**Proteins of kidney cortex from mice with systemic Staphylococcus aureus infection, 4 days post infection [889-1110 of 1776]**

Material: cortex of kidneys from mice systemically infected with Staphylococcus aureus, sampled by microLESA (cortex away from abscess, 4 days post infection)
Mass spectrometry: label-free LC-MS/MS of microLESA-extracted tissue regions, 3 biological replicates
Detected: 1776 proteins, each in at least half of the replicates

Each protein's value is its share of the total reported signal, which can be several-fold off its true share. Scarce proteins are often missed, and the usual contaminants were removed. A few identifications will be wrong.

Vcam1 (Vascular cell adhesion protein 1) [P29533]: 59 ppm; Psmc6 (26S proteasome regulatory subunit 10B) [P62334]: 58 ppm; Psma3 (Proteasome subunit alpha type-3) [O70435]: 58 ppm; Gsto1 (Glutathione S-transferase omega-1) [O09131]: 58 ppm; Srsf7 (Serine/arginine-rich splicing factor 7) [Q8BL97]: 58 ppm; Sncg (Gamma-synuclein) [Q9Z0F7]: 58 ppm; Hacl1 (2-hydroxyacyl-CoA lyase 1) [Q9QXE0]: 58 ppm; Eif3c (Eukaryotic translation initiation factor 3 subunit C) [Q8R1B4]: 57 ppm; Snu13 (NHP2-like protein 1) [Q9D0T1]: 57 ppm; Arpc5 (Actin-related protein 2/3 complex subunit 5) [Q9CPW4]: 57 ppm; Slk (STE20-like serine/threonine-protein kinase) [O54988]: 57 ppm; Caprin1 (Caprin-1) [Q60865]: 57 ppm; Sptb (Spectrin beta chain) [E9Q397]: 57 ppm; Higd1a (HIG1 domain family member 1A, mitochondrial) [Q9JLR9]: 57 ppm; Sf3b1 (Splicing factor 3B subunit 1) [Q99NB9]: 57 ppm; Eps15l1 (Epidermal growth factor receptor substrate 15-like 1) [Q60902]: 57 ppm; Umod (Uromodulin) [Q91X17]: 56 ppm; Snap23 (Synaptosomal-associated protein 23) [O09044]: 56 ppm; Snrpa1 (U2 small nuclear ribonucleoprotein A') [P57784]: 56 ppm; Fabp4 (Fatty acid-binding protein, adipocyte) [P04117]: 56 ppm; Psmc5 (26S proteasome regulatory subunit 8) [P62196]: 56 ppm; Gimap4 (GTPase IMAP family member 4) [Q99JY3]: 56 ppm; Bgn (Biglycan) [P28653]: 56 ppm, found in 2 of 3; Hsd3b4 (NADPH-dependent 3-keto-steroid reductase Hsd3b4) [Q61767]: 56 ppm; Pgls (6-phosphogluconolactonase) [Q9CQ60]: 56 ppm; Coro7 (Coronin-7) [Q9D2V7]: 56 ppm; Isoc1 (Isochorismatase domain-containing protein 1) [Q91V64]: 56 ppm.
Itga6 (Integrin alpha-6) [Q61739]: 56 ppm; Pnp (Purine nucleoside phosphorylase) [P23492]: 55 ppm; Kmo (Kynurenine 3-monooxygenase) [Q91WN4]: 55 ppm, found in 2 of 3; Ckb (Creatine kinase B-type) [Q04447]: 55 ppm, found in 2 of 3; Gars1 (Glycine--tRNA ligase) [Q9CZD3]: 55 ppm; Mtarc2/Mtarc1 (Mitochondrial amidoxime reducing component 2) [Q922Q1]: 55 ppm, found in 2 of 3; Rbpms (RNA-binding protein with multiple splicing) [Q9WVB0]: 55 ppm; Ociad1 (OCIA domain-containing protein 1) [Q9CRD0]: 55 ppm; Tpd52l2 (Tumor protein D54) [Q9CYZ2]: 55 ppm; Fkbp4 (Peptidyl-prolyl cis-trans isomerase FKBP4) [P30416]: 55 ppm; Copb2 (Coatomer subunit beta') [O55029]: 55 ppm; Sfxn3 (Sideroflexin-3) [Q91V61]: 55 ppm; Eif4h (Eukaryotic translation initiation factor 4H) [Q9WUK2]: 55 ppm; Dnm1l (Dynamin-1-like protein) [Q8K1M6]: 55 ppm; Palld (Palladin) [Q9ET54]: 55 ppm; Pcnp (PEST proteolytic signal-containing nuclear protein) [Q6P8I4]: 55 ppm; Gss (Glutathione synthetase) [P51855]: 55 ppm; Cnpy3 (Protein canopy homolog 3) [Q9DAU1]: 55 ppm; Akr1c19 (Aldo-keto reductase family 1, member C19) [G3X9Y6]: 55 ppm, found in 2 of 3; Add3 (Gamma-adducin) [Q9QYB5]: 54 ppm; Serpinb9 (Leukocyte elastase inhibitor) [O08797]: 54 ppm; Txnl1 (Thioredoxin-like protein 1) [Q8CDN6]: 54 ppm; Rpl19 (Large ribosomal subunit protein eL19) [P84099]: 54 ppm; C4b (Complement C4-B) [P01029]: 54 ppm; Gc (Vitamin D-binding protein) [P21614]: 54 ppm; Pygb (Glycogen phosphorylase, brain form) [Q8CI94]: 54 ppm; Sdc4 (Syndecan-4) [O35988]: 54 ppm.
Fmo1 (Flavin-containing monooxygenase 1) [P50285]: 53 ppm; Eif3h (Eukaryotic translation initiation factor 3 subunit H) [Q91WK2]: 53 ppm; Ndufb5 (NADH dehydrogenase [ubiquinone] 1 beta subcomplex subunit 5, mitochondrial) [Q9CQH3]: 53 ppm; Ugt3a2 (UDP-glucuronosyltransferase 3A2) [Q8JZZ0]: 53 ppm; Dnajb11 (DnaJ homolog subfamily B member 11) [Q99KV1]: 53 ppm; Rpl37a (Large ribosomal subunit protein eL43) [P61514]: 53 ppm; Rab11fip5 (Rab11 family-interacting protein 5) [Q8R361]: 52 ppm; Uso1 (General vesicular transport factor p115) [Q9Z1Z0]: 52 ppm; Myh14 (Myosin-14) [Q6URW6]: 52 ppm; Pfdn4 (Prefoldin subunit 4) [E9Q6U4]: 52 ppm; Tjp1 (Tight junction protein 1) [P39447]: 52 ppm; Arhgdib (Rho GDP-dissociation inhibitor 2) [Q61599]: 52 ppm, found in 2 of 3; Cox7c (Cytochrome c oxidase subunit 7C, mitochondrial) [P17665]: 52 ppm; Abcf1 (ATP-binding cassette sub-family F member 1) [Q6P542]: 52 ppm; Fech (Ferrochelatase, mitochondrial) [P22315]: 52 ppm; Thnsl2 (Threonine synthase-like 2) [Q80W22]: 52 ppm; Rbbp4 (Histone-binding protein RBBP4) [Q60972]: 52 ppm; Eif3i (Eukaryotic translation initiation factor 3 subunit I) [Q9QZD9]: 52 ppm; Acad10 (Acyl-CoA dehydrogenase family member 10) [Q8K370]: 52 ppm; Nudc (Nuclear migration protein nudC) [O35685]: 52 ppm, found in 2 of 3; Eif2a (Eukaryotic translation initiation factor 2A) [Q8BJW6]: 52 ppm; Nap1l1 (Nucleosome assembly protein 1-like 1) [P28656]: 52 ppm; Fhl1 (Four and a half LIM domains protein 1) [P97447]: 52 ppm, found in 2 of 3; Rpl29 (Large ribosomal subunit protein eL29) [P47915]: 52 ppm, found in 2 of 3; Acad11 (Acyl-CoA dehydrogenase family member 11) [Q80XL6]: 51 ppm; Ncor1 (Nuclear receptor corepressor 1) [Q60974]: 51 ppm, found in 2 of 3; Hnrnpa0 (Heterogeneous nuclear ribonucleoprotein A0) [Q9CX86]: 51 ppm, found in 2 of 3.
Gm2a (Ganglioside GM2 activator) [Q60648]: 51 ppm; Ugdh (UDP-glucose 6-dehydrogenase) [O70475]: 51 ppm; Ppa1 (Inorganic pyrophosphatase) [Q9D819]: 51 ppm; Sec22b (Vesicle-trafficking protein SEC22b) [O08547]: 51 ppm; Hibch (3-hydroxyisobutyryl-CoA hydrolase, mitochondrial) [Q8QZS1]: 51 ppm; Cdh1 (Cadherin-1) [P09803]: 50 ppm; Eif3b (Eukaryotic translation initiation factor 3 subunit B) [Q8JZQ9]: 50 ppm; Abat (4-aminobutyrate aminotransferase, mitochondrial) [P61922]: 50 ppm, found in 2 of 3; Septin9 (Septin-9) [Q80UG5]: 50 ppm; Atp2b1 (Plasma membrane calcium-transporting ATPase 1) [G5E829]: 50 ppm; Nomo1 (BOS complex subunit NOMO1) [Q6GQT9]: 50 ppm; Itga1 (Integrin alpha-1) [Q3V3R4]: 50 ppm; Dctn2 (Dynactin subunit 2) [Q99KJ8]: 50 ppm; Eps8l2 (Epidermal growth factor receptor kinase substrate 8-like protein 2) [Q99K30]: 50 ppm; Ptpa (Serine/threonine-protein phosphatase 2A activator) [P58389]: 50 ppm; Pxn (Paxillin) [Q8VI36]: 49 ppm; Srprb (Signal recognition particle receptor subunit beta) [P47758]: 49 ppm; Jpt2 (Jupiter microtubule associated homolog 2) [Q6PGH2]: 49 ppm; Ak1 (Adenylate kinase isoenzyme 1) [Q9R0Y5]: 49 ppm; Acot13 (Acyl-coenzyme A thioesterase 13) [Q9CQR4]: 49 ppm; Tcea1 (Transcription elongation factor A protein 1) [P10711]: 49 ppm; Kpnb1 (Importin subunit beta-1) [P70168]: 49 ppm, found in 2 of 3; Slc25a11 (Mitochondrial 2-oxoglutarate/malate carrier protein) [Q9CR62]: 49 ppm, found in 2 of 3; Ilk (Scaffold protein ILK) [O55222]: 48 ppm; Mavs (Mitochondrial antiviral-signaling protein) [Q8VCF0]: 48 ppm; Dbnl (Drebrin-like protein) [Q62418]: 48 ppm; Capn2 (Calpain-2 catalytic subunit) [O08529]: 48 ppm.
Phactr4 (Phosphatase and actin regulator 4) [Q501J7]: 48 ppm; Phgdh (D-3-phosphoglycerate dehydrogenase) [Q61753]: 48 ppm; Pycr3 (Pyrroline-5-carboxylate reductase 3) [Q9DCC4]: 48 ppm; Cyp4a14 (Cytochrome P450 4A14) [O35728]: 48 ppm; Adh1 (Alcohol dehydrogenase 1) [P00329]: 48 ppm; Ufm1 (Ubiquitin-fold modifier 1) [P61961]: 47 ppm; Cfdp1 (Craniofacial development protein 1) [O88271]: 47 ppm; Glul (Glutamine synthetase) [P15105]: 47 ppm; Picalm (Phosphatidylinositol-binding clathrin assembly protein) [Q7M6Y3]: 47 ppm; Mpc2 (Mitochondrial pyruvate carrier 2) [Q9D023]: 47 ppm; Glrx3 (Glutaredoxin-3) [Q9CQM9]: 47 ppm; Acadsb (Short/branched chain specific acyl-CoA dehydrogenase, mitochondrial) [Q9DBL1]: 47 ppm, found in 2 of 3; Shmt1 (Serine hydroxymethyltransferase, cytosolic) [P50431]: 47 ppm; Hagh (Hydroxyacylglutathione hydrolase, mitochondrial) [Q99KB8]: 47 ppm; Bclaf1 (Bcl-2-associated transcription factor 1) [Q8K019]: 47 ppm; Papss2 (Bifunctional 3'-phosphoadenosine 5'-phosphosulfate synthase 2) [O88428]: 47 ppm; Hsph1 (Heat shock protein 105 kDa) [Q61699]: 47 ppm; Vapa (Vesicle-associated membrane protein-associated protein A) [Q9WV55]: 47 ppm; Acat2 (Acetyl-CoA acetyltransferase, cytosolic) [Q8CAY6]: 46 ppm, found in 2 of 3; Igbp1 (Immunoglobulin-binding protein 1) [Q61249]: 46 ppm; Actr1a (Alpha-centractin) [P61164]: 46 ppm; Ddi2 (Protein DDI1 homolog 2) [A2ADY9]: 46 ppm; Tmt1a (Thiol methyltransferase 1A1) [A0A2R8VK72]: 46 ppm; Yars1 (Tyrosine--tRNA ligase, cytoplasmic) [Q91WQ3]: 46 ppm; Ap2a2 (AP-2 complex subunit alpha-2) [P17427]: 46 ppm; Tomm34 (Mitochondrial import receptor subunit TOM34) [Q9CYG7]: 46 ppm; Dtd1 (D-aminoacyl-tRNA deacylase 1) [Q9DD18]: 46 ppm.
Hint2 (Adenosine 5'-monophosphoramidase HINT2) [Q9D0S9]: 46 ppm, found in 2 of 3; Stx12 (Syntaxin-12) [Q9ER00]: 46 ppm; Acp6 (Lysophosphatidic acid phosphatase type 6) [Q8BP40]: 46 ppm; Khdrbs1 (KH domain-containing, RNA-binding, signal transduction-associated protein 1) [Q60749]: 46 ppm, found in 2 of 3; Ube2m (NEDD8-conjugating enzyme Ubc12) [P61082]: 45 ppm, found in 2 of 3; Aif1l (Allograft inflammatory factor 1-like) [Q9EQX4]: 45 ppm; Xylb (Xylulose kinase) [Q3TNA1]: 45 ppm; Lin7c (Protein lin-7 homolog C) [O88952]: 45 ppm; Npepps (Puromycin-sensitive aminopeptidase) [Q11011]: 45 ppm; Arfip1 (Arfaptin-1) [G5E8V9]: 45 ppm; Susd2 (Sushi domain-containing protein 2) [Q9DBX3]: 44 ppm, found in 2 of 3; Xrn2 (5'-3' exoribonuclease 2) [Q9DBR1]: 44 ppm; Vamp3/Vamp2 (Vesicle-associated membrane protein 3) [P63024]: 44 ppm; Cbr4 (3-oxoacyl-[acyl-carrier-protein] reductase) [Q91VT4]: 44 ppm; Sf3b3 (Splicing factor 3B subunit 3) [Q921M3]: 44 ppm; Ndufv3 (NADH:ubiquinone oxidoreductase core subunit V3) [Q3U422]: 43 ppm, found in 2 of 3; Eps15 (Epidermal growth factor receptor substrate 15) [P42567]: 43 ppm; Dhx9 (ATP-dependent RNA helicase A) [O70133]: 43 ppm; Psmb4 (Proteasome subunit beta type-4) [P99026]: 43 ppm; Grpel1 (GrpE protein homolog 1, mitochondrial) [Q99LP6]: 43 ppm, found in 2 of 3; Dynlrb1 (Dynein light chain roadblock-type 1) [P62627]: 43 ppm; Slc3a1 (Amino acid transporter heavy chain SLC3A1) [Q91WV7]: 43 ppm, found in 2 of 3; Pklr (Pyruvate kinase PKLR) [P53657]: 43 ppm; Srrt (Serrate RNA effector molecule homolog) [Q99MR6]: 43 ppm; Sult1c2 (Sulfotransferase 1C2) [Q9D939]: 43 ppm; S100a10 (Protein S100-A10) [P08207]: 43 ppm, found in 2 of 3; Auh (Methylglutaconyl-CoA hydratase, mitochondrial) [Q9JLZ3]: 43 ppm, found in 2 of 3.
Acad9 (Complex I assembly factor ACAD9, mitochondrial) [Q8JZN5]: 43 ppm, found in 2 of 3; Ctsz (Cathepsin Z) [Q9WUU7]: 43 ppm, found in 2 of 3; Eif3j1/Eif3j2 (Eukaryotic translation initiation factor 3 subunit J-A) [Q3UGC7]: 43 ppm, found in 2 of 3; Lman1 (Protein ERGIC-53) [Q9D0F3]: 43 ppm; Dynll1 (Dynein light chain 1, cytoplasmic) [P63168]: 43 ppm, found in 2 of 3; Ap2b1 (AP-2 complex subunit beta) [Q9DBG3]: 42 ppm; Cfl2 (Cofilin-2) [P45591]: 42 ppm; Rai14 (Ankycorbin) [Q9EP71]: 42 ppm; Mprip (Myosin phosphatase Rho-interacting protein) [P97434]: 42 ppm; Septin7 (Septin-7) [O55131]: 42 ppm; Aldh1a1 (Aldehyde dehydrogenase 1A1) [P24549]: 42 ppm; Plpbp (Pyridoxal phosphate homeostasis protein) [Q9Z2Y8]: 42 ppm; G3bp1 (Ras GTPase-activating protein-binding protein 1) [P97855]: 41 ppm; Pfdn2 (Prefoldin subunit 2) [O70591]: 41 ppm; Ubqln1 (Ubiquilin-1) [Q8R317]: 41 ppm; Adss2 (Adenylosuccinate synthetase isozyme 2) [P46664]: 41 ppm; Farsa (Phenylalanine--tRNA ligase alpha subunit) [Q8C0C7]: 41 ppm; Sec31a (Protein transport protein Sec31A) [Q3UPL0]: 41 ppm; Chmp5 (Charged multivesicular body protein 5) [Q9D7S9]: 41 ppm; Pipox (Peroxisomal sarcosine oxidase) [Q9D826]: 41 ppm; Mustn1 (Musculoskeletal embryonic nuclear protein 1) [Q99JI1]: 41 ppm; Uggt1 (UDP-glucose:glycoprotein glucosyltransferase 1) [Q6P5E4]: 41 ppm; Washc2 (WASH complex subunit 2) [Q6PGL7]: 40 ppm; Tbca (Tubulin-specific chaperone A) [P48428]: 40 ppm, found in 2 of 3; Itpr1 (Inositol 1,4,5-trisphosphate-gated calcium channel ITPR1) [P11881]: 40 ppm, found in 2 of 3; Cpt1a (Carnitine O-palmitoyltransferase 1, liver isoform) [P97742]: 40 ppm; Pcna (Proliferating cell nuclear antigen) [P17918]: 40 ppm.
Rad23b (UV excision repair protein RAD23 homolog B) [P54728]: 40 ppm, found in 2 of 3; Srsf4 (Serine/arginine-rich splicing factor 4) [Q8VE97]: 40 ppm; Cpne3 (Copine-3) [Q8BT60]: 40 ppm; Vps26a (Vacuolar protein sorting-associated protein 26A) [P40336]: 40 ppm; Sirt2 (NAD-dependent protein deacetylase sirtuin-2) [Q8VDQ8]: 40 ppm; Otub1 (Ubiquitin thioesterase OTUB1) [Q7TQI3]: 40 ppm; Aldh1a2 (Retinal dehydrogenase 2) [Q62148]: 40 ppm, found in 2 of 3; Hcls1 (Hematopoietic lineage cell-specific protein) [P49710]: 40 ppm; Actr1b (Beta-centractin) [Q8R5C5]: 40 ppm; Srrm2 (Serine/arginine repetitive matrix protein 2) [Q8BTI8]: 40 ppm; Adh5 (Alcohol dehydrogenase class-3) [P28474]: 40 ppm, found in 2 of 3; Psmc4 (26S proteasome regulatory subunit 6B) [P54775]: 40 ppm; Tmed10 (Transmembrane emp24 domain-containing protein 10) [Q9D1D4]: 39 ppm; Ndufa12 (NADH dehydrogenase [ubiquinone] 1 alpha subcomplex subunit 12) [Q7TMF3]: 39 ppm; Dlg1 (Disks large homolog 1) [Q811D0]: 39 ppm; Ehd1 (EH domain-containing protein 1) [Q9WVK4]: 39 ppm; Gls (Glutaminase kidney isoform, mitochondrial) [D3Z7P3]: 39 ppm; Vdac3 (Non-selective voltage-gated ion channel VDAC3) [Q60931]: 39 ppm; Epb41l5 (Band 4.1-like protein 5) [Q8BGS1]: 39 ppm; Clpp (ATP-dependent Clp protease proteolytic subunit, mitochondrial) [O88696]: 39 ppm; Agt (Angiotensinogen) [P11859]: 39 ppm; Ubap2l (Ubiquitin-associated protein 2-like) [Q80X50]: 39 ppm; Marcksl1 (MARCKS-related protein) [P28667]: 38 ppm; Psmd2 (26S proteasome non-ATPase regulatory subunit 2) [Q8VDM4]: 38 ppm; Serpinb1a (Leukocyte elastase inhibitor A) [Q9D154]: 38 ppm; Psmd11 (26S proteasome non-ATPase regulatory subunit 11) [Q8BG32]: 38 ppm; Hcfc1 (Host cell factor 1) [Q61191]: 38 ppm.
Dnaja2 (DnaJ homolog subfamily A member 2) [Q9QYJ0]: 38 ppm; Rab5b (Ras-related protein Rab-5B) [P61021]: 38 ppm; Tnks1bp1 (182 kDa tankyrase-1-binding protein) [P58871]: 38 ppm; Tacc2 (Transforming, acidic coiled-coil containing protein 2) [E9Q8T1]: 38 ppm; Copz1 (Coatomer subunit zeta-1) [P61924]: 38 ppm; Flii (Protein flightless-1 homolog) [Q9JJ28]: 38 ppm.